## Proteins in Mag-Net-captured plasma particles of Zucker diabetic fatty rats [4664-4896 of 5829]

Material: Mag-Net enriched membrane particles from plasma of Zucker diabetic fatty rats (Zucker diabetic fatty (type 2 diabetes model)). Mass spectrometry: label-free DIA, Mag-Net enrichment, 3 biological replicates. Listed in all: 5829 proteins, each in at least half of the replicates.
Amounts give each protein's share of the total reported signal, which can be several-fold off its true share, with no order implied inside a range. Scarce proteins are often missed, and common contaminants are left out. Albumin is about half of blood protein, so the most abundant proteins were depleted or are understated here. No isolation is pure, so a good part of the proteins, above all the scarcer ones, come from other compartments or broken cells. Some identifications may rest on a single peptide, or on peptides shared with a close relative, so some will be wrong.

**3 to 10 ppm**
Symbol	Protein id	Protein name
A2ml1	A0A8I6A8Q1	Alpha-2-macroglobulin-like 1
AABR07034438.1	M0R9B9	UBX domain protein 7
Abcb8	Q5RKI8	Mitochondrial potassium channel ATP-binding subunit
Abl1	E9PT20	Tyrosine-protein kinase
Acbd6	Q5RJK8	Acyl-CoA-binding domain-containing protein 6
Acin1	E9PST5	Apoptotic chromatin condensation inducer 1
Adra2a	P22909	Alpha-2A adrenergic receptor
Afg3l1	A0A8I5ZQ14	AFG3(ATPase family gene 3)-like 1 (S. cerevisiae)
Agfg2	A0A0G2K7G2	ArfGAP with FG repeats 2
Aldob	P00884	Fructose-bisphosphate aldolase B
Alox15	Q02759	Polyunsaturated fatty acid lipoxygenase ALOX15
Anapc10	B5DEP3	Anaphase-promoting complex subunit 10
Ankzf1	Q66H85	tRNA endonuclease ANKZF1
Aox3	Q5QE80	Aldehyde oxidase 3
Ap4b1	A0A8I6A896	AP complex subunit beta
Ap4m1	Q2PWT8	AP-4 complex subunit mu-1
Arhgap30	D3ZCI3	Rho GTPase activating protein 30
Arhgef10	M0R3X3	Rho guanine nucleotide exchange factor 10
Atg14	D4A4K3	Beclin 1-associated autophagy-related key regulator
Atpaf1	D3ZY50	ATP synthase mitochondrial F1 complex assembly factor 1
Atpaf2	A0A8I6A7S3	ATP synthase mitochondrial F1 complex assembly factor 2
B0BNC9	B0BNC9	Quinone oxidoreductase-like protein 2
Bckdk	Q00972	Branched-chain alpha-ketoacid dehydrogenase kinase
Bloc1s6	Q4V8A6	Biogenesis of lysosome-related organelles complex 1 subunit 6
C10h5orf15	D3ZQ77	Similar to HTGN29 protein
Camk2d	P15791	Calcium/calmodulin-dependent protein kinase type II subunit delta
Carhsp1	Q9WU49	Calcium-regulated heat stable protein 1
Cars1	A0A8I5Y9V4	cysteine--tRNA ligase
Casd1	M0R6Q0	CAS1 domain containing 1
Ccdc126	B5DEZ3	Coiled-coil domain containing 126
Ccdc28a	A0A8I6AU21	Coiled-coil domain containing 28A
Ccm2l	A0A8I5ZSU2	CCM2 like scaffold protein
Ccnyl1	F1M4U0	Cyclin Y-like 1
Cd2ap	F1LRS8	CD2-associated protein
Cdc42ep4	B1WC33	CDC42 effector protein 4
Ces2e	G3V7J5	Pyrethroid hydrolase Ces2e
Clpb	Q9WTT2	Mitochondrial disaggregase
Cluh	A0A0U1RRV5	Clustered mitochondria protein homolog
Cnot10	Q5XIA4	CCR4-NOT transcription complex subunit 10
Cnot11	B0BNA9	CCR4-NOT transcription complex subunit 11
Col15a1	A0A0G2JV12	Collagen type XV alpha 1 chain
Coq3	Q63159	Ubiquinone biosynthesis O-methyltransferase, mitochondrial
Coq5	Q4G064	2-methoxy-6-polyprenyl-1,4-benzoquinol methylase, mitochondrial
Coq8a	Q5BJQ0	Atypical kinase COQ8A, mitochondrial
Cryz	Q6AYT0	Quinone oxidoreductase
Cyp2d1/Cyp2d10	P10633	Cytochrome P450 2D1
Cyp2d26	P10634	Cytochrome P450 2D26
Dbr1	B2RYJ2	Debranching RNA lariats 1
Ddx17	E9PT29	DEAD box helicase 17
Dhx30	Q5BJS0	ATP-dependent RNA helicase DHX30
Dnaaf5	G3V943	Dynein, axonemal, assembly factor 5
Dnajb1	D3ZUU5	DnaJ heat shock protein family (Hsp40) member B1
Dnajb4	Q5XIP0	DnaJ heat shock protein family (Hsp40) member B4
Dnajc7	A0A0G2K435	DnaJ heat shock protein family (Hsp40) member C7
Dut	P70583	Deoxyuridine 5'-triphosphate nucleotidohydrolase
Dync1i1	Q63100	Cytoplasmic dynein 1 intermediate chain 1
Eif2ak3	Q9Z1Z1	Eukaryotic translation initiation factor 2-alpha kinase 3
ENSRNOG00000062609	A0A8I5ZWC4	Ig-like domain-containing protein
ENSRNOG00000063329	A0A8I5ZX10	Ig-like domain-containing protein
ENSRNOG00000063859	A0A8I6AW41	Ig-like domain-containing protein
ENSRNOG00000066431	M0RDZ5	Ig-like domain-containing protein
ENSRNOG00000067603	A0A8I6A6C3	Ig-like domain-containing protein
ENSRNOG00000067934	A0A8I6GF53	Ig-like domain-containing protein
ENSRNOG00000068648	A0A8I5ZSF8	Ig-like domain-containing protein
ENSRNOG00000069751	A0A8I6GB90	Ig-like domain-containing protein
Epas1	Q9JHS1	Endothelial PAS domain-containing protein 1
Evi2a	Q5HZW9	Ecotropic viral integration site 2A
Exosc4	D4A4Y0	Exosome component 4
Exosc5	F1LSX7	Exosome component 5
Fam172a	A0A8I6GH74	Family with sequence similarity 172, member A
Fam184a	F1LW90	Family with sequence similarity 184, member A
Fbxo9	Q5U2X1	F-box only protein 9
Fbxw5	Q4KLI9	F-box/WD repeat-containing protein 5
Fkbp9	Q66H94	Peptidyl-prolyl cis-trans isomerase FKBP9
Frmd8	Q5U2R3	FERM domain-containing protein 8
Fsd2	D4ADN6	Fibronectin type III and SPRY domain containing 2
Fstl4	A0A8I5ZYD0	Follistatin-like 4
Fubp3	G3V829	Far upstream element binding protein 3
Gask1b	Q6P7B4	Golgi-associated kinase 1B
Gemin5	D3ZGD0	Gem (nuclear organelle) associated protein 5
Get1	Q6P6S5	Guided entry of tail-anchored proteins factor 1
Gfra2	O35977	GDNF family receptor alpha-2
Gga3	A0A0G2JV04	ADP-ribosylation factor-binding protein GGA3
Gpatch2l	D3ZUP4	G patch domain containing 2-like
Gpt2	A0A8I6ARL0	alanine transaminase
Gstm5	Q9Z1B2	Glutathione S-transferase Mu 5
Gtf3c5	A1L1K6	General transcription factor IIIC subunit 5
H1f2	A0A0G2K654	H1.2 linker histone, cluster member
Haus4	Q6AYC0	HAUS augmin-like complex, subunit 4
Hgd	G3V6C2	Homogentisate 1,2-dioxygenase
Hs6st1	D4A6E6	Heparan-sulfate 6-O-sulfotransferase
Hspa12b	D3ZVM5	Heat shock protein family A (Hsp70) member 12B
Irs2	F1MAL5	Insulin receptor substrate 2
Kbtbd2	D3ZVS6	Kelch repeat and BTB domain containing 2
Kctd10	Q7TPL3	BTB/POZ domain-containing adapter for CUL3-mediated RhoA degradation protein 3
Kif13a	D3ZM20	Kinesin family member 13A
Klhl14	D3ZYQ7	Kelch-like family member 14
Lactb2	Q561R9	Endoribonuclease LACTB2
Lage3	D3ZPW6	Uncharacterized protein
Lclat1	D3ZFF4	Lysocardiolipin acyltransferase 1
Ldhb	P42123	L-lactate dehydrogenase B chain
Lgals9	P97840	Galectin-9
LOC100360095	D3ZIF6	Urinary protein 1-like
LOC100362814	A0A8I6GJS5	RIKEN cDNA D430041D05 gene
LOC100363472	A0A8I5ZRU1	Nuclear receptor-binding factor 2-like
Lox	P16636	Protein-lysine 6-oxidase
Lrp4	Q9QYP1	Low-density lipoprotein receptor-related protein 4
Lrp5	A0A8I6G721	Low-density lipoprotein receptor-related protein
Lrp8	A0A8I5ZTA7	LDL receptor related protein 8
Ltbp2	O35806	Latent-transforming growth factor beta-binding protein 2
Lyrm9	B2RZD7	LYR motif-containing protein 9
Mafg	Q76MX4	Transcription factor MafG
Map1b	P15205	Microtubule-associated protein 1B
Map1lc3b	Q62625	Microtubule-associated protein 1 light chain 3 beta
Mapk9	P49186	Mitogen-activated protein kinase 9
Mapkap1	Q6AYF1	Target of rapamycin complex 2 subunit MAPKAP1
Mat1a	P13444	S-adenosylmethionine synthase isoform type-1
Matn2	F1LXS3	Matrilin 2
Mblac2	D4A249	Metallo-beta-lactamase domain containing 2
Mcat	D3ZPF2	Malonyl-CoA-acyl carrier protein transacylase
Mettl13	A0A8I5ZV13	EEF1A lysine and N-terminal methyltransferase
Mfn1	Q8R4Z9	Mitofusin-1
Mocs2	Q6AY59	Molybdopterin synthase catalytic subunit
Mospd3	Q4KLG1	Motile sperm domain containing 3
Mrpl18	B2RZ57	Mitochondrial ribosomal protein L18
Mrpl23	Q63750	Large ribosomal subunit protein uL23m
Mrpl39	M0R6J0	Mitochondrial ribosomal protein L39
Mrpl4	D4A131	Mitochondrial ribosomal protein L4
Mrpl43	D3ZXF8	Mitochondrial ribosomal protein L43
Mrpl44	Q4G067	Mitochondrial ribosomal protein L44
Mrps18b	F6Q5K7	28S ribosomal protein S18b, mitochondrial
Mrps2	D3ZY44	Mitochondrial ribosomal protein S2
Mrps30	A0A8I6AUY4	Mitochondrial ribosomal protein S30
Mrps31	B0BN56	Small ribosomal subunit protein mS31
Msto1	A0A8I6AIT8	Misato mitochondrial distribution and morphology regulator 1
Mtf1	D3ZBT4	Metal-regulatory transcription factor 1
Myg1	Q641W2	MYG1 exonuclease
Myo1b	Q05096	Unconventional myosin-Ib
Naa38	G3V785	N(alpha)-acetyltransferase 38, NatC auxiliary subunit
Nckap5l	A0A0G2K5W1	NCK-associated protein 5-like
Ndufaf5	B2GV71	Arginine-hydroxylase NDUFAF5, mitochondrial
Nfkb2	Q5U2Z4	Nuclear factor kappa B subunit 2
Nipa1	F1M5J3	NIPA magnesium transporter 1
Npm1	P13084	Nucleophosmin
Nrcam	P97686	Neuronal cell adhesion molecule
Nudcd3	A0A8I5Y9V8	NudC domain containing 3
Ocrl	D3ZGS3	Inositol polyphosphate 5-phosphatase OCRL
Osbpl2	Q5BK47	Oxysterol-binding protein
Pabpc4	G3V9N0	Polyadenylate-binding protein
Paip2	Q6AXZ0	Polyadenylate-binding protein-interacting protein 2
Parp12	D4A3V3	Poly (ADP-ribose) polymerase family, member 12
Pcdhb16	G3V987	Protocadherin beta-16-like
Pcsk1	P28840	Neuroendocrine convertase 1
Pdk2	Q64536	[Pyruvate dehydrogenase (acetyl-transferring)] kinase isozyme 2, mitochondrial
Pex13	D4A2Y9	Peroxisomal membrane protein PEX13
Pex16	A0A0G2JWT6	Peroxisomal membrane protein PEX16
Pgs1	D4A5W8	CDP-diacylglycerol--glycerol-3-phosphate 3-phosphatidyltransferase
Phax	Q63068	Phosphorylated adapter RNA export protein
Pigt	A0A8I6GIH3	Phosphatidylinositol glycan anchor biosynthesis, class T
Pigu	Q8CHJ1	GPI-anchor transamidase component PIGU
Pik3cg	D3ZFJ0	phosphatidylinositol-4,5-bisphosphate 3-kinase
Plbd1	Q5U2V4	Phospholipase B-like 1
Pld4	G3V904	Phospholipase D family, member 4
Plin2	Q5U2U5	Perilipin
Plod1	Q63321	Procollagen-lysine,2-oxoglutarate 5-dioxygenase 1
Plpbp	D3ZCA0	Pyridoxal phosphate homeostasis protein
Ppil3	Q812D3	Peptidyl-prolyl cis-trans isomerase-like 3
Ppp1r14b	Q8K3F3	Protein phosphatase 1 regulatory subunit 14B
Prelp	Q9EQP5	Prolargin
Prmt2	Q6AYB9	Protein arginine methyltransferase 2
Psd3	A0A8I5Y8H6	Pleckstrin and Sec7 domain containing 3
Psmg2	D3ZAQ4	Proteasome assembly chaperone 2
Ptprf	Q64604	Receptor-type tyrosine-protein phosphatase F
Ptprs	Q64605	Receptor-type tyrosine-protein phosphatase S
Pxmp4	P59382	Peroxisomal membrane protein 4
Q6AY72	Q6AY72	UPF0449 protein C19orf25 homolog
Rarres2	A0A8I6AUZ6	Retinoic acid receptor responder protein 2
Rb1cc1	D3ZHK4	RB1-inducible coiled-coil 1
Rbks	A0A8I6G4T5	Ribokinase
Rdh16	P50170	Retinol dehydrogenase 16
Retreg2	Q3MHU5	Reticulophagy regulator 2
RGD1306271	D3Z9D0	Similar to KIAA1549 protein
Rilpl2	Q6AYA0	RILP-like protein 2
Ripk2	G3V783	Receptor-interacting serine/threonine-protein kinase 2
Rmnd1	E9PU34	Required for meiotic nuclear division 1 homolog
Rnaset2-ps1	A0A8I5ZMB4	Ribonuclease T2
Rnf13	Q66HG0	E3 ubiquitin-protein ligase RNF13
Rnf135	Q5M929	E3 ubiquitin-protein ligase RNF135
Rpl37a	P61515	Large ribosomal subunit protein eL43
Rpl9	P17077	Large ribosomal subunit protein uL6
RragB	Q63487	Ras-related GTP-binding protein B
S1pr2	P47752	Sphingosine 1-phosphate receptor 2
Saal1	Q7TP01	Bq135360
Safb	O88453	Scaffold attachment factor B1
Sbf2	A0A0G2K1T3	SET binding factor 2
Scin	E9PU64	Scinderin
Sephs1	D3ZFY0	selenide, water dikinase
Sf3b2	A0A8I6A8Y6	Splicing factor 3b, subunit 2
Shq1	B4F784	Protein SHQ1 homolog
Slc30a5	D3ZY54	Zinc transporter
Slc30a6	A0A8J8YBF1	Solute carrier family 30 member 6
Slc38a2	Q9JHE5	Sodium-coupled neutral amino acid symporter 2
Slirp	D4A4W6	SRA stem-loop interacting RNA binding protein
Smc4	A0A8I6GK63	Structural maintenance of chromosomes protein
Sncaip	D3ZWQ5	Synuclein, alpha interacting protein
Snf8	Q5RK19	Vacuolar-sorting protein SNF8
Srl	A0A8I6A0R8	Sarcalumenin
Srp9	D4A511	Signal recognition particle 9 kDa protein
St6galnac4	A0A8I6AHG2	ST6 N-acetylgalactosaminide alpha-2,6-sialyltransferase 4
Stambp	Q8R424	STAM-binding protein
Stim2	A0A8I6A6S4	Stromal interaction molecule 2
Tmem140	Q5M826	Transmembrane protein 140
Tmem222	A0A8I6AIW6	Transmembrane protein 222
Tmem63b	D4A105	Transmembrane protein 63B
Tnip1	D3ZHV1	TNFAIP3 interacting protein 1
Tnnc1	A0A8J8XJV6	Troponin C1, slow skeletal and cardiac type
Tra2b	P62997	Transformer-2 protein homolog beta
Trappc2b	D3ZVF4	Trafficking protein particle complex subunit 2B
Trim34	D3ZA88	Tripartite motif-containing 34
Txlnb	A0A0G2K2T1	Taxilin beta
Txndc11	B2RYB1	Thioredoxin domain containing 11
Umps	Q4QQS7	Uridine 5'-monophosphate synthase
Upf3a	F7F115	UPF3A, regulator of nonsense mediated mRNA decay
Usp8	D3ZN39	ubiquitinyl hydrolase 1
Vps54	Q9JMK8	Vacuolar protein sorting-associated protein 54
Wdcp	A0A8I6A4H8	WD repeat and coiled-coil-containing protein
Wdr24	G3V8L0	GATOR complex protein WDR24
Wdr59	A0A8I6G9F8	WD repeat domain 59
Xiap	Q9R0I6	E3 ubiquitin-protein ligase XIAP
Xpnpep3	B5DEQ3	Xaa-Pro aminopeptidase 3
Xpr1	A0A8I6ABE7	Xenotropic and polytropic retrovirus receptor 1
Xrcc4	A0A8I5Y5Z6	X-ray repair cross complementing 4
Yipf2	Q5XIT3	Protein YIPF2